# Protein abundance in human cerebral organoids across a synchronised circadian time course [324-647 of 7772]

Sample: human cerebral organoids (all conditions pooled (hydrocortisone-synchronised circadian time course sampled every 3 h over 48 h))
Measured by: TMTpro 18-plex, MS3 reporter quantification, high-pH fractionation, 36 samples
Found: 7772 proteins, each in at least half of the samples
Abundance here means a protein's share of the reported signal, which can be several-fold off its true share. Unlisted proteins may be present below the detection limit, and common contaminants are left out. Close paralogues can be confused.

Symbol	Abundance (%)
DDX1	0.062
ATP6V1A	0.062
HINT1	0.062
CAMK2D	0.062
ELAVL1	0.062
AP2M1	0.062
HSPB1	0.062
PARP1	0.062
TOP2B	0.062
PSMB4	0.061
ECHS1	0.061
ECI1	0.061
DEK	0.061
RACK1	0.061
MAP4	0.061
TXN	0.06
IGF2BP2	0.06
PSMD13	0.06
KIF5B	0.06
EIF4A3	0.06
RPS12	0.06
GGH	0.059
GSTM3	0.059
SLC25A6	0.058
H1-0	0.058
EFTUD2	0.058
IGF2BP3	0.058
HNRNPA1	0.058
ERLIN2	0.058
CRKL	0.058
TAGLN2	0.057
SMARCA5	0.057
RARS1	0.057
CORO1C	0.057
FH	0.057
CTNNA1	0.057
VAT1	0.057
INA	0.057
MYH9	0.057
PPP2R1A	0.057
AHCY	0.057
SRP54	0.057
LGALS3BP	0.057
GNAS	0.057
USP9X	0.057
PA2G4	0.057
MTHFD1	0.057
EPRS1	0.056
ACAT2	0.056
MIF	0.056
PGLS	0.056
SAR1A	0.056
LMNA	0.056
SRP9	0.056
PSMB1	0.056
PSMD4	0.056
PSMB3	0.056
SET	0.055
RPS9	0.055
HSD17B4	0.055
RBMX	0.055
RAB6A	0.055
SSRP1	0.054
DNAJA1	0.054
TFRC	0.054
ILF3	0.054
ATP1A2	0.054
CYFIP2	0.054
PRPS1	0.054
CAP1	0.053
ANP32A	0.053
GTF2I	0.053
NONO	0.053
RUFY3	0.053
PSMA2	0.053
GPC4	0.052
RPL32	0.052
DDAH1	0.052
LGALS1	0.052
HSD17B10	0.052
SMC1A	0.052
PSMC5	0.052
PSAP	0.052
RBM39	0.052
IARS2	0.051
RPL30	0.051
IDH2	0.051
ALYREF	0.051
CXADR	0.051
COPA	0.051
HNRNPDL	0.05
HYOU1	0.05
PSMC4	0.05
RUVBL2	0.05
ARHGDIA	0.05
USO1	0.05
NES	0.05
DYNLL1	0.05
CMAS	0.049
VCL	0.049
RPL10	0.049
UBQLN1	0.049
CRABP1	0.049
PSIP1	0.049
PCNA	0.049
CAPZA1	0.049
AK1	0.049
UGP2	0.049
COX5B	0.049
PABPC4	0.049
ATP6V0A1	0.049
PPA1	0.049
SEPTIN3	0.049
EIF3L	0.048
SNRNP200	0.048
SEC24C	0.048
PLOD1	0.048
ABAT	0.048
PGM2L1	0.048
APEX1	0.048
YWHAH	0.048
ATP1A1	0.048
PGM1	0.047
CTNND1	0.047
CTNNB1	0.047
MFGE8	0.047
PLIN3	0.047
RPL23A	0.047
PSMD3	0.047
CHMP4B	0.047
UFM1	0.047
MPI	0.047
SND1	0.047
HNRNPA2B1	0.047
SSB	0.047
ACADVL	0.047
SRSF3	0.046
HNRNPA3	0.046
TUFM	0.046
KRT18	0.046
HDGFL3	0.046
PSMA7	0.046
MAPK1	0.046
RBP1	0.046
RPS4X	0.046
RRBP1	0.046
HDLBP	0.046
PSMA1	0.046
AKR1A1	0.046
CYB5R3	0.046
RPL4	0.046
ADAR	0.046
RAB5C	0.045
SCARB2	0.045
RPL18	0.045
L1CAM	0.045
MYG1	0.045
PRPF8	0.045
CSE1L	0.045
RPL15	0.045
ALDH6A1	0.045
OXCT1	0.045
COL18A1	0.045
ECH1	0.045
KHSRP	0.044
RPL19	0.044
PRKCA	0.044
AP2A2	0.044
NARS1	0.044
KPNB1	0.044
EIF4G2	0.044
SF3B3	0.044
NSF	0.044
CPNE3	0.044
PSMD10	0.044
GNAO1	0.044
LRPPRC	0.044
KARS1	0.044
FLOT1	0.044
LSS	0.044
RPL23	0.043
PPAT	0.043
GRB2	0.043
ADSS2	0.043
CSNK2A1/CSNK2A3	0.043
HNRNPUL2	0.043
ATL1	0.043
LARS1	0.043
PREP	0.043
MTDH	0.043
RPS7	0.043
RAB2B	0.042
CAPN1	0.042
RPA1	0.042
APMAP	0.042
MYO6	0.042
DDX5	0.042
TMED4	0.042
NID2	0.042
FASN	0.042
MYL6	0.042
RCC1	0.042
ALDH18A1	0.042
HPRT1	0.042
RAB7A	0.042
YWHAQ	0.042
SCP2	0.042
ATP5PD	0.042
ATP1B1	0.042
CS	0.042
TRAP1	0.042
ACOT13	0.042
BCAP31	0.042
PLS3	0.041
SRI	0.041
CLIC6	0.041
COPS4	0.041
RNPS1	0.041
SMARCC2	0.041
ETFA	0.041
DHX9	0.041
GOT1	0.041
SEPTIN9	0.041
AGL	0.041
GET3	0.04
LASP1	0.04
CDH2	0.04
RPS19	0.04
EIF2S1	0.04
ACTR1B	0.04
STMN1	0.04
SNX2	0.04
OLA1	0.04
UGDH	0.04
ATP6V1B2	0.04
CFL2	0.04
RPS6	0.04
RNPEP	0.04
RPS18	0.04
PTBP1	0.04
RIDA	0.04
PRDX6	0.04
QARS1	0.039
PSMA3	0.039
TNPO1	0.039
SF3A3	0.039
SDHA	0.039
CCAR2	0.039
SMC3	0.039
RCN2	0.039
PDHB	0.039
HNRNPF	0.039
ARPC2	0.039
GMPS	0.039
OAT	0.039
TMED7	0.039
IARS1	0.039
SMARCA4	0.039
RPS20	0.039
DECR1	0.039
HADH	0.039
EEF1B2	0.039
ACAT1	0.039
SGTA	0.039
RAP1GDS1	0.039
VTA1	0.039
GSPT1	0.039
BLMH	0.038
PPP2R2A	0.038
PSMD6	0.038
NUCB1	0.038
ERGIC1	0.038
NUDC	0.038
COPG1	0.038
GART	0.038
SEC31A	0.038
UBA6	0.038
MYEF2	0.038
GARS1	0.038
RAB35	0.038
ATP6V1E1	0.038
PSMD11	0.038
SEC22B	0.037
ACOX1	0.037
RPL11	0.037
NUDT21	0.037
TOMM40	0.037
CRIP2	0.037
GLG1	0.037
ACTR1A	0.037
PSPC1	0.037
SH3GL1	0.037
FARSB	0.037
PRXL2A	0.037
DNM2	0.037
RAB2A	0.037
RPL13	0.037
PRPF19	0.037
GFPT1	0.037
CDC42BPB	0.037
CTPS1	0.037
TRIM2	0.037
LAMC1	0.037
RPS17	0.037
PPP1CB	0.036
RANGAP1	0.036
EIF3C/EIF3CL	0.036
PHPT1	0.036
NOVA2	0.036
CNP	0.036
ETFB	0.036
PTBP2	0.036
RALB	0.036
VARS1	0.036
CTPS2	0.036
NIT2	0.036
ERO1A	0.036
PRKDC	0.036
EHD1	0.036
ARL8B	0.036
EIF3B	0.036
SEC23A	0.036
HMGB3	0.036
SRSF11	0.035